**Proteins co-immunoprecipitating with the β17-mCherry amyloid-like protein in mouse primary cortical neurons**

Mouse embryonic cortical neurons in culture were transduced by lentivirus with β17-mCherry, a designed β-sheet protein that forms amyloid-like fibrils, or with mCherry alone, and anti-mCherry immunoprecipitates were taken from mild detergent lysates four days later. β17 has an aggregation propensity between that of the related designs β4 and β23. Capturing the soluble bait this way reveals proteins that associate with it before large aggregates dominate.

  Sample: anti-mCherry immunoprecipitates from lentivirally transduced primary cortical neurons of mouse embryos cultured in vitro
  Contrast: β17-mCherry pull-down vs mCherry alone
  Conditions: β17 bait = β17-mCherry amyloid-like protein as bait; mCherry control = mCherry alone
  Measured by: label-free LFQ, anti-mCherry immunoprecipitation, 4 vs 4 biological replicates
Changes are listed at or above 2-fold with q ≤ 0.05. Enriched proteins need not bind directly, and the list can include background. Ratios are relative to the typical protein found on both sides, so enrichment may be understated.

Of 1364 proteins compared, 26 were enriched.

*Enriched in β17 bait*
symbol	accession	fold
Fry	E9Q8I9	13-fold
Ccdc88a	Q5SNZ0	12-fold
Usp14	Q9JMA1	6.5-fold
Hist1h2af/H2ac25/H2ac12/…	Q8CGP5	5.5-fold
Cep170b	Q80U49	4.5-fold
Arrb1	Q8BWG8	3.6-fold
Grip1	Q925T6	3.6-fold
Hecw1	Q8K4P8	3.4-fold
Ccar2	Q8VDP4	2.8-fold
Bag6	Q9Z1R2	2.5-fold
Ubl4a	P21126	2.3-fold
Rabgap1	A2AWA9	2.3-fold
Gnb5	P62881	2.1-fold
Gatd3	Q9D172	2.1-fold
Atp2b4	Q6Q477	2.1-fold
Nsdhl	Q9R1J0	2-fold

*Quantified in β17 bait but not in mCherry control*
gene	accession	replicates_detected
Tab2	Q99K90	4/4
Tab1	Q8CF89	4/4
Nme1	P15532	4/4
Mpst	Q99J99	4/4
Mark4	Q8CIP4	4/4
Dnmt3a	O88508	4/4
Lxn	P70202	4/4
Oxa1l	Q8BGA9	4/4
Csnk1d	Q9DC28	4/4
Elp4	Q9ER73	4/4

Among the enriched proteins are both TAK1-binding adaptors, Tab1 and Tab2, the kinases Mark4 and casein kinase 1 delta, and Bag6 together with Ubl4a, two members of a chaperone complex that handles hydrophobic, mislocalized proteins. The proteasome-associated deubiquitinase Usp14 and the E3 ligase Hecw1 point to ubiquitin-dependent quality control, while the large scaffold proteins furry and girdin show the largest measured fold changes.